Title: Proteins co-purifying with N-terminally truncated Epe1-GFP from fission yeast (Schizosaccharomyces pombe) cells

Under caffeine or antifungal stress, fission yeast removes roughly the first 150 residues of the heterochromatin regulator Epe1 in a proteasome-dependent way. The truncated protein gathers in the cytoplasm. Here a form of Epe1 that permanently lacks those 150 residues was tagged with GFP and pulled down with an anti-GFP antibody. A wild-type strain without the tag was put through the same pull-down as the background control.

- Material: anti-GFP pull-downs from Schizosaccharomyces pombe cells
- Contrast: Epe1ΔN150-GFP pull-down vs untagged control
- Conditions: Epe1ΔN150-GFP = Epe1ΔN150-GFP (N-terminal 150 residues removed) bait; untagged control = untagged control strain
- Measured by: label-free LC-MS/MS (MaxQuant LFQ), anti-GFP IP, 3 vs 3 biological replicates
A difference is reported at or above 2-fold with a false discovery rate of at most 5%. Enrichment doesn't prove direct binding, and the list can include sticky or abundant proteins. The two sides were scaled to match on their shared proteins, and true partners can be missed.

Of 498 proteins tested, 54 were enriched.

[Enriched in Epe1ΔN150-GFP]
gcn1 (eIF-2-alpha kinase activator gcn1): 20×, 3/3 agree; trp1 (Multifunctional tryptophan biosynthesis protein): 14×, 3/3 agree; elf1 (mRNA export factor elf1): 11×, 3/3 agree; cct7 (Probable T-complex protein 1 subunit eta): 5.9×, 3/3 agree; rpn502: 5.4×, 3/3 agree; rpt1 (26S proteasome regulatory subunit 7 homolog): 4×, 3/3 agree; cct3 (T-complex protein 1 subunit gamma): 3.8×, 3/3 agree; tbp1 (26S proteasome regulatory subunit 6A): 3.6×, 3/3 agree; mts2 (26S proteasome regulatory subunit 4 homolog): 3.4×, 3/3 agree; SPAC22A12.16 (Probable ATP-citrate synthase subunit 2): 3.3×, 3/3 agree; cct4 (T-complex protein 1 subunit delta): 3.2×, 3/3 agree; SPBC1703.07 (Probable ATP-citrate synthase subunit 1): 3.1×, 3/3 agree; ura7 (CTP synthase): 3.1×, 3/3 agree; cct2 (Probable T-complex protein 1 subunit beta): 3×, 3/3 agree; pfk1 (ATP-dependent 6-phosphofructokinase): 3×, 3/3 agree; let1 (26S proteasome regulatory subunit 8 homolog): 3×, 3/3 agree; rpn3 (Probable 26S proteasome regulatory subunit rpn3): 2.9×, 3/3 agree; rpn1 (26S proteasome regulatory subunit rpn1): 2.9×, 3/3 agree; paa1 (Protein phosphatase PP2A regulatory subunit A): 2.9×, 3/3 agree; sec27 (Probable coatomer subunit beta'): 2.9×, 3/3 agree; cct8 (Probable T-complex protein 1 subunit theta): 2.9×, 3/3 agree; SPAC2E11.16c (Putative alpha,alpha-trehalose-phosphate synthase [UDP-forming] 106 kDa subunit): 2.8×, 3/3 agree; atp2 (ATP synthase subunit beta, mitochondrial): 2.8×, 3/3 agree; ura1 (Multifunctional protein ura1): 2.7×, 3/3 agree; SPCC584.01c (Probable sulfite reductase [NADPH] flavoprotein component): 2.7×, 3/3 agree; cdc22 (Ribonucleoside-diphosphate reductase large chain): 2.6×, 3/3 agree; SPAC29A4.15 (Serine--tRNA ligase, cytoplasmic): 2.5×, 3/3 agree; tef3 (Elongation factor 3): 2.5×, 3/3 agree.
cct6 (T-complex protein 1 subunit zeta): 2.4×, 3/3 agree; hxk1 (Hexokinase-1): 2.3×, 3/3 agree; SPCPB16A4.05c (Uncharacterized urease accessory protein ureG-like): 2.3×, 3/3 agree; ths1 (Threonine--tRNA ligase, cytoplasmic): 2.3×, 3/3 agree; rpt4 (Probable 26S proteasome subunit rpt4): 2.2×, 3/3 agree; ilv1 (Acetolactate synthase, mitochondrial): 2.2×, 3/3 agree; tuf1 (Elongation factor Tu, mitochondrial): 2.2×, 3/3 agree; glt1 (Glutamate synthase [NADH]): 2.2×, 3/3 agree; rnc1 (RNA-binding protein rnc1): 2.2×, 3/3 agree; rpn2 (26S proteasome regulatory subunit rpn2): 2.1×, 3/3 agree; pdc101 (Probable pyruvate decarboxylase Pdc101): 2×, 3/3 agree.

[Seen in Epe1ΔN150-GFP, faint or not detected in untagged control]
jhd1 (Putative JmjC domain-containing histone demethylation protein 1): 3/3 replicates; slt1 (Protein slt1): 3/3 replicates; rpl1801 (Large ribosomal subunit protein eL18A): 3/3 replicates; mtd1 (Methylenetetrahydrofolate dehydrogenase [NAD(+)]): 3/3 replicates; spo15 (Sporulation-specific protein 15): 3/3 replicates; dea2 (Adenine deaminase): 3/3 replicates; SPBC12C2.11 (Probable glutamine--fructose-6-phosphate aminotransferase [isomerizing]): 3/3 replicates; sdh1 (Probable succinate dehydrogenase [ubiquinone] flavoprotein subunit, mitochondrial): 3/3 replicates; SPBPJ4664.04 (Putative coatomer subunit alpha): 3/3 replicates; lcf2 (Long-chain-fatty-acid--CoA ligase 2): 3/3 replicates; tim44 (Mitochondrial import inner membrane translocase subunit tim44): 3/3 replicates; los1 (Exportin-T): 3/3 replicates; sec26 (Coatomer subunit beta): 3/3 replicates; sal3 (Importin subunit beta-3): 3/3 replicates; hom3 (Aspartokinase): 3/3 replicates.

Many 19S proteasome regulatory subunits (Rpt1, Rpt4, Tbp1, Mts2, Let1, Rpn1, Rpn2, Rpn3) co-purify with the truncated bait. So do several subunits of the CCT chaperonin, and the list leans toward cytoplasmic proteins and metabolic enzymes.